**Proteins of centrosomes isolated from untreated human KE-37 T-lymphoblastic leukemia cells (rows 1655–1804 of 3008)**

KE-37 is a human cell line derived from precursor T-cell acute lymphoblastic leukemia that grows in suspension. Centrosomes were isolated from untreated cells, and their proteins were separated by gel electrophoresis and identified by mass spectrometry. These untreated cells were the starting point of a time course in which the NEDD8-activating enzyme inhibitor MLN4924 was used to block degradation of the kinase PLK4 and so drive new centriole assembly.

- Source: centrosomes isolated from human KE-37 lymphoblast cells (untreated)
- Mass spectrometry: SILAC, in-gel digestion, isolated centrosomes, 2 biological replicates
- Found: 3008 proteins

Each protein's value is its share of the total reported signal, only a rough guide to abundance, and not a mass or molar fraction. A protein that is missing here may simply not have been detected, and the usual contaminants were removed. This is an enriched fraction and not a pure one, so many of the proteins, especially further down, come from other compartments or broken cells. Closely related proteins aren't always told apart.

rank	gene	protein	share (ppm)
1655	PTK2B	Protein-tyrosine kinase 2-beta	16
1656	PRKCA	Protein kinase C alpha type	16
1657	AP1S2	AP-1 complex subunit sigma-2	16
1658	HMOX2	Heme oxygenase 2	16
1659	EXOC5	Exocyst complex component 5	16
1660	GOLGA2	Golgin subfamily A member 2	16
1661	RAB21	Ras-related protein Rab-21	16
1662	UBA5	Ubiquitin-like modifier-activating enzyme 5	16
1663	VPS25	Vacuolar protein-sorting-associated protein 25	16
1664	COA3	Cytochrome c oxidase assembly factor 3 homolog, mitochondrial	16
1665	HEATR1	HEAT repeat-containing protein 1	16
1666	TEX10	Testis-expressed protein 10	16
1667	YKT6	Synaptobrevin homolog YKT6	16
1668	RNASEH2A	Ribonuclease H2 subunit A	16
1669	TALDO1	Transaldolase	16
1670	MYD88	Myeloid differentiation primary response protein MyD88	16
1671	MRPS16	Small ribosomal subunit protein bS16m	16
1672	SLAMF6	SLAM family member 6	16
1673	BCL2L13	Bcl-2-like protein 13	16
1674	RBM12B	RNA-binding protein 12B	16
1675	NCLN	BOS complex subunit NCLN	16
1676	DCTN6	Dynactin subunit 6	16
1677	SIT1	Signaling threshold-regulating transmembrane adapter 1	16
1678	CFAP20	Cilia- and flagella-associated protein 20	16
1679	MRPS6	Small ribosomal subunit protein bS6m	16
1680	SAMD9	Sterile alpha motif domain-containing protein 9	16
1681	MRPL18	Large ribosomal subunit protein uL18m	16
1682	WASHC4	WASH complex subunit 4	15
1683	POLR2E	DNA-directed RNA polymerases I, II, and III subunit RPABC1	15
1684	SRI	Sorcin	15
1685	GOLPH3L	Golgi phosphoprotein 3-like	15
1686	ME2	NAD-dependent malic enzyme, mitochondrial	15
1687	ASCC1	Activating signal cointegrator 1 complex subunit 1	15
1688	ECH1	Delta(3,5)-Delta(2,4)-dienoyl-CoA isomerase, mitochondrial	15
1689	PIN4	Peptidyl-prolyl cis-trans isomerase NIMA-interacting 4	15
1690	DDRGK1	DDRGK domain-containing protein 1	15
1691	MYO1C	Unconventional myosin-Ic	15
1692	DLST	Dihydrolipoyllysine-residue succinyltransferase component of 2-oxoglutarate dehydrogenase complex, mitochondrial	15
1693	NEMF	Ribosome quality control complex subunit NEMF	15
1694	HBS1L	HBS1-like protein	15
1695	MAP4K1	Mitogen-activated protein kinase kinase kinase kinase 1	15
1696	SACM1L	Phosphatidylinositol-3-phosphatase SAC1	15
1697	SUPT6H	Transcription elongation factor SPT6	15
1698	TUBB2B/TUBB2A	Tubulin beta-2B chain	15
1699	PRMT1	Protein arginine N-methyltransferase 1	15
1700	IGSF8	Immunoglobulin superfamily member 8	15
1701	TAP1	Antigen peptide transporter 1	15
1702	WDR12	Ribosome biogenesis protein WDR12	15
1703	STK17B	Serine/threonine-protein kinase 17B	15
1704	FKBP8	Peptidyl-prolyl cis-trans isomerase FKBP8	15
1705	SRP19	Signal recognition particle 19 kDa protein	15
1706	TAPBP	Tapasin	15
1707	STX10	Syntaxin-10	15
1708	CIB1	Calcium and integrin-binding protein 1	15
1709	THOC7	THO complex subunit 7	15
1710	VPS13C	Intermembrane lipid transfer protein VPS13C	15
1711	CISD1	CDGSH iron-sulfur domain-containing protein 1	15
1712	FRA10AC1	Protein FRA10AC1	15
1713	COPS7B	COP9 signalosome complex subunit 7b	15
1714	MOGS	Mannosyl-oligosaccharide glucosidase	15
1715	SORBS3	Vinexin	15
1716	COPS6	COP9 signalosome complex subunit 6	15
1717	XPOT	Exportin-T	15
1718	PALM2AKAP2	PALM2-AKAP2 fusion protein	15
1719	UBE2S	Ubiquitin-conjugating enzyme E2 S	15
1720	SEH1L	Nucleoporin SEH1	15
1721	STAT6	Signal transducer and activator of transcription 6	15
1722	ZC3H11A	Zinc finger CCCH domain-containing protein 11A	14
1723	STAMBP	STAM-binding protein	14
1724	LSM4	U6 snRNA-associated Sm-like protein LSm4	14
1725	LAT	Linker for activation of T-cells family member 1	14
1726	NOSIP	Nitric oxide synthase-interacting protein	14
1727	SEMG1	Semenogelin-1	14
1728	NUP205	Nuclear pore complex protein Nup205	14
1729	UTP6	U3 small nucleolar RNA-associated protein 6 homolog	14
1730	TDRKH	Tudor and KH domain-containing protein	14
1731	EPB41	Protein 4.1	14
1732	RB1	Retinoblastoma-associated protein	14
1733	EDC3	Enhancer of mRNA-decapping protein 3	14
1734	CCDC127	Coiled-coil domain-containing protein 127	14
1735	NOC4L	Nucleolar complex protein 4 homolog	14
1736	TRAPPC2B/TRAPPC2	Trafficking protein particle complex subunit 2B	14
1737	EIF2B3	Translation initiation factor eIF2B subunit gamma	14
1738	DDX47	Probable ATP-dependent RNA helicase DDX47	14
1739	BRIX1	Ribosome biogenesis protein BRX1 homolog	14
1740	MZT2A	Mitotic-spindle organizing protein 2A	14
1741	SKIC2	Superkiller complex protein 2	14
1742	MYL6B	Myosin light chain 6B	14
1743	TRIR	Telomerase RNA component interacting RNase	14
1744	DNAJB11	DnaJ homolog subfamily B member 11	14
1745	ARHGAP25	Rho GTPase-activating protein 25	14
1746	SURF4	Surfeit locus protein 4	14
1747	BBS7	BBSome complex member BBS7	14
1748	VPS18	Vacuolar protein sorting-associated protein 18 homolog	14
1749	RPF2	Ribosome production factor 2 homolog	14
1750	ATP23	Mitochondrial inner membrane protease ATP23 homolog	14
1751	MTHFD2	Bifunctional methylenetetrahydrofolate dehydrogenase/cyclohydrolase, mitochondrial	14
1752	TECR	Very-long-chain enoyl-CoA reductase	14
1753	WARS1	Tryptophan--tRNA ligase, cytoplasmic	14
1754	TLE3/TLE4/TLE1	Transducin-like enhancer protein 3	14
1755	CDK2	Cyclin-dependent kinase 2	14
1756	EIF2AK4	eIF-2-alpha kinase GCN2	14
1757	GOLGA7	Golgin subfamily A member 7	13
1758	MAIP1	m-AAA protease-interacting protein 1, mitochondrial	13
1759	PRPF6	Pre-mRNA-processing factor 6	13
1760	FKBP3	Peptidyl-prolyl cis-trans isomerase FKBP3	13
1761	FADS2	Acyl-CoA 6-desaturase	13
1762	HP1BP3	Heterochromatin protein 1-binding protein 3	13
1763	GAR1	H/ACA ribonucleoprotein complex subunit 1	13
1764	SNF8	Vacuolar-sorting protein SNF8	13
1765	IL16	Pro-interleukin-16	13
1766	MTOR	Serine/threonine-protein kinase mTOR	13
1767	PFAS	Phosphoribosylformylglycinamidine synthase	13
1768	ATP6V1D	V-type proton ATPase subunit D	13
1769	MTCL1	Microtubule cross-linking factor 1	13
1770	BCLAF1	Bcl-2-associated transcription factor 1	13
1771	HINT2	Adenosine 5'-monophosphoramidase HINT2	13
1772	MTA2	Metastasis-associated protein MTA2	13
1773	ABI1	Abl interactor 1	13
1774	FAM98B	Protein FAM98B	13
1775	NUP58	Nucleoporin p58/p45	13
1776	MPP1	55 kDa erythrocyte membrane protein	13
1777	CUL1	Cullin-1	13
1778	CRNKL1	Crooked neck-like protein 1	13
1779	TCF7/TCF7L2	Transcription factor 7	13
1780	MTREX	Exosome RNA helicase MTR4	13
1781	TROAP	Tastin	13
1782	LSP1	Lymphocyte-specific protein 1	13
1783	DEK	Protein DEK	13
1784	CLASP2	CLIP-associating protein 2	13
1785	AHCYL2	Adenosylhomocysteinase 3	13
1786	SEC61A1/SEC61A2	Protein transport protein Sec61 subunit alpha isoform 1	13
1787	CASP3	Caspase-3	12
1788	LIN7C	Protein lin-7 homolog C	12
1789	NAA50	N-alpha-acetyltransferase 50	12
1790	PHKB	Phosphorylase b kinase regulatory subunit beta	12
1791	SSX2IP	Afadin- and alpha-actinin-binding protein	12
1792	CCDC138	Coiled-coil domain-containing protein 138	12
1793	GPX1	Glutathione peroxidase 1	12
1794	AQR	RNA helicase aquarius	12
1795	MACROH2A1	Core histone macro-H2A.1	12
1796	ATP5MJ	ATP synthase F(0) complex subunit j, mitochondrial	12
1797	NOMO2/NOMO1/NOMO3	BOS complex subunit NOMO2	12
1798	PEBP1	Phosphatidylethanolamine-binding protein 1	12
1799	EXOC8	Exocyst complex component 8	12
1800	NF1	Neurofibromin	12
1801	DCP1B	mRNA-decapping enzyme 1B	12
1802	UBE2C	Ubiquitin-conjugating enzyme E2 C	12
1803	CYCS	Cytochrome c	12
1804	TTC7A	Tetratricopeptide repeat protein 7A	12